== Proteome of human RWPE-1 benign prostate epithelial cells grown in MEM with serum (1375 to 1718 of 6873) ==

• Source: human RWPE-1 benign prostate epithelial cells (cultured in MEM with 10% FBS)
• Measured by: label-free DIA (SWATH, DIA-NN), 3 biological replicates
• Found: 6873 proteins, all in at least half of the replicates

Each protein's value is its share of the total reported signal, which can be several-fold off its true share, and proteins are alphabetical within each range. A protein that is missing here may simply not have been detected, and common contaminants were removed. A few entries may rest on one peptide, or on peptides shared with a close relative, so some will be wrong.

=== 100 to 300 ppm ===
Gene name,Protein id
ACAA2,P42765
ACTL6A,O96019
ADAR,P55265
ADSS2,P30520
ANKFY1,Q9P2R3
AP1B1,Q10567
AP3B1,O00203
APEH,P13798
ARPC1B,O15143
ATP1B1,P05026
ATP6V0C,P27449
BASP1,P80723
BAX,Q07812
BCL2L1,Q07817
BCL2L13,Q9BXK5
C11orf98,E9PRG8
CALU,O43852
CAMSAP2,Q08AD1
CAPZA2,P47755
CBX5,P45973
CHD9,Q3L8U1
CIRBP,Q14011
CKM,P06732
CLIC3,O95833
CLTA,P09496
COPE,O14579
COPS4,Q9BT78
COPS8,Q99627
CPOX,P36551
CSDE1,O75534
CSRP1,P21291
CSTF1,Q05048
CTPS1,P17812
CYFIP1,Q7L576
DAD1,P61803
DARS2,Q6PI48
DCTN3,O75935
DDX47,Q9H0S4
DENR,O43583
DIABLO,Q9NR28
DNAJA2,O60884
DNAJC11,Q9NVH1
DNAJC19,Q96DA6
DNAJC3,Q13217
DNAJC7,Q99615
DPYSL2,Q16555
DRG1,Q9Y295
DUSP12,Q9UNI6
DUT,P33316
DYNC1LI2,O43237
DYNLRB1,Q9NP97
EEF1E1,O43324
EIF2B1,Q14232
ELAC2,Q9BQ52
EMC1,Q8N766
EML2,O95834
EML4,Q9HC35
ENSA,O43768
EPB41L1,Q9H4G0
ERG28,Q9UKR5
ESYT1,Q9BSJ8
EXOSC6,Q5RKV6
FAM98B,Q52LJ0
FKBP10,Q96AY3
FLII,Q13045
G3BP2,Q9UN86
GAPVD1,Q14C86
GIGYF2,Q6Y7W6
GMFB,P60983
GNA13,Q14344
GNAI1,P63096
GNL3,Q9BVP2
GPHN,Q9NQX3
GPRC5A,Q8NFJ5
GRWD1,Q9BQ67
GTF2B,Q00403
GTF3C2,Q8WUA4
H2AC4/H2AC25/H2AC6,P04908
HDAC2,Q92769
HDLBP,Q00341
HERC4,Q5GLZ8
HGS,O14964
HINT2,Q9BX68
HMOX2,P30519
HUWE1,Q7Z6Z7
IDE,P14735
IFIT2,P09913
IFIT3,O14879
IL1RN,P18510
INPP1,P49441
ISOC2,Q96AB3
IST1,P53990
KYAT3,Q6YP21
LANCL1,O43813
LDHD,Q86WU2
LETM1,O95202
LIPA,P38571
LMAN1,P49257
LNPEP,Q9UIQ6
LPCAT1,Q8NF37
LRBA,P50851
MAPK1,P28482
MEAK7,Q6P9B6
MGMT,P16455
MICOS13,Q5XKP0
MIX23,Q4VC31
MMAB,Q96EY8
MOB1B/MOB1A,Q7L9L4
MRPL23,Q16540
MRPL41,Q8IXM3
MRPL45,Q9BRJ2
MRPL46,Q9H2W6
MRPS16,Q9Y3D3
MRTO4,Q9UKD2
MSH2,P43246
MTA2,O94776
MTHFD2,P13995
MYDGF,Q969H8
MYH10,P35580
NCEH1,Q6PIU2
NDUFA13,Q9P0J0
NDUFB10,O96000
NDUFB9,Q9Y6M9
NDUFC2,O95298
NDUFS1,P28331
NDUFS3,O75489
NDUFS8,O00217
NFS1,Q9Y697
NOP16,Q9Y3C1
NOP2,P46087
NSUN2,Q08J23
NT5C2,P49902
NUDCD1,Q96RS6
NUP155,O75694
NUP88,Q99567
OSBP,P22059
OXCT1,P55809
PACS1,Q6VY07
PAIP1,Q9H074
PDHX,O00330
PDLIM4,P50479
PEF1,Q9UBV8
PEX11B,O96011
PFKL,P17858
PI4K2A,Q9BTU6
PIN1,Q13526
PITRM1,Q5JRX3
PKP2,Q99959
PKP3,Q9Y446
PLP2,Q04941
PMM2,O15305
PNN,Q9H307
PPCS,Q9HAB8
PPIH,O43447
PPP5C,P53041
PRKAR1A,P10644
PRPS1,P60891
PSMD10,O75832
PSPC1,Q8WXF1
PXMP4,Q9Y6I8
PYCARD,Q9ULZ3
QNG1,Q5T6V5
RAB18,Q9NP72
RAB25,P57735
RAB35,Q15286
RAB3GAP1,Q15042
RAB3GAP2,Q9H2M9
RAB5C,P51148
RAB9A,P51151
RABGGTA,Q92696
RABIF,P47224
RAD50,Q92878
RANBP3,Q9H6Z4
RAP2B,P61225
RBM12,Q9NTZ6
RBM14,Q96PK6
RBM25,P49756
RNF20,Q5VTR2
RO60,P10155
RPA2,P15927
RRAGC,Q9HB90
RSU1,Q15404
SART3,Q15020
SCARB1,Q8WTV0
SEC13,P55735
SELENOH,Q8IZQ5
SEPTIN14P20/SEPTIN14,C0HM01
SF3A2,Q15428
SGTA,O43765
SLC25A1,P53007
SLC30A7,Q8NEW0
SMARCC2,Q8TAQ2
SMC1A,Q14683
SNX6,Q9UNH7
SPATS2L,Q9NUQ6
SRP68,Q9UHB9
SRP72,O76094
SRSF4,Q08170
STK39,Q9UEW8
SULT2B1,O00204
TAP2,Q03519
TEX10,Q9NXF1
TMA16,Q96EY4
TMBIM1,Q969X1
TMED4,Q7Z7H5
TMEM38B,Q9NVV0
TMOD3,Q9NYL9
TNS4,Q8IZW8
TP53RK,Q96S44
TPD52,P55327
TRAPPC3,O43617
TSFM,P43897
TTLL12,Q14166
UBE3A,Q05086
UBLCP1,Q8WVY7
UCHL3,P15374
UCHL5,Q9Y5K5
UFC1,Q9Y3C8
UFL1,O94874
UMPS,P11172
UROD,P06132
VAC14,Q08AM6
VAMP8,Q9BV40
VPS36,Q86VN1
XPNPEP1,Q9NQW7
XPOT,O43592
XRN2,Q9H0D6
YKT6,O15498
YME1L1,Q96TA2
YRDC,Q86U90
YWHAH,Q04917

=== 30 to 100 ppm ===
Gene,Accession
ABHD17B,Q5VST6
ABRACL,Q9P1F3
ACO1,P21399
ACOT8,O14734
ALDH4A1,P30038
AP1G1,O43747
AP1M1,Q9BXS5
AP2S1,P53680
ATP6V1C1,P21283
BAIAP2,Q9UQB8
C1D,Q13901
CCDC124,Q96CT7
CD59,P13987
CDK2,P24941
CDK9,P50750
CHMP3,Q9Y3E7
COLGALT1,Q8NBJ5
COPS2,P61201
CPSF3,Q9UKF6
CPSF7,Q8N684
CREB1,P16220
DDX23,Q9BUQ8
DHRS7B,Q6IAN0
DHX30,Q7L2E3
ECHDC1,Q9NTX5
ECPAS,Q5VYK3
EIF2B4,Q9UI10
EIF3M,Q7L2H7
EMC7,Q9NPA0
EMD,P50402
EXOSC2,Q13868
EXOSC8,Q96B26
FIP1L1,Q6UN15
FIS1,Q9Y3D6
GBF1,Q92538
GCDH,Q92947
GEMIN5,Q8TEQ6
GLB1,P16278
GLG1,Q92896
GNS,P15586
HCFC1,P51610
HEBP2,Q9Y5Z4
IBA57,Q5T440
IMPA1,P29218
IPO4,Q8TEX9
ISG15,P05161
IVL,P07476
KPNA3,O00505
LACTB,P83111
LACTB2,Q53H82
LAMTOR3,Q9UHA4
LGALS7,P47929
LSM4,Q9Y4Z0
MANSC4,A6NHS7
MBLAC2,Q68D91
MLEC,Q14165
MPC2,O95563
MRPL17,Q9NRX2
MRPL20,Q9BYC9
MRPL37,Q9BZE1
MRPL38,Q96DV4
MRPL43,Q8N983
MRPS22,P82650
MYH14,Q7Z406
MYO6,Q9UM54
NAA50,Q9GZZ1
NCKAP1,Q9Y2A7
NDUFS7,O75251
NHLRC2,Q8NBF2
NHP2,Q9NX24
NPM3,O75607
NRBP1,Q9UHY1
NUP133,Q8WUM0
OCIAD2,Q56VL3
OPA3,Q9H6K4
PABPN1,Q86U42
PBDC1,Q9BVG4
PPAT,Q06203
PPID,Q08752
PPIL1,Q9Y3C6
PPP3CA,Q08209
PRPF31,Q8WWY3
PSMG2,Q969U7
RBM17,Q96I25
RBM3,P98179
RERG,Q96A58
RFC4,P35249
RFC5,P40937
RRP1,P56182
SEPTIN8,Q92599
SF3B4,Q15427
SKIC8,Q9GZS3
SMNDC1,O75940
SMS,P52788
SNRPC,P09234
SNW1,Q13573
SON,P18583
SPRYD4,Q8WW59
SRSF11,Q05519
SRSF9,Q13242
STT3B,Q8TCJ2
STXBP3,O00186
SUCLG2,Q96I99
SUPT6H,Q7KZ85
THOC3,Q96J01
TM9SF2,Q99805
TMEM167A,Q8TBQ9
TMEM205,Q6UW68
TMSB10,P63313
TUBG1,P23258
UBAP2L,Q14157
UGDH,O60701
WBP2,Q969T9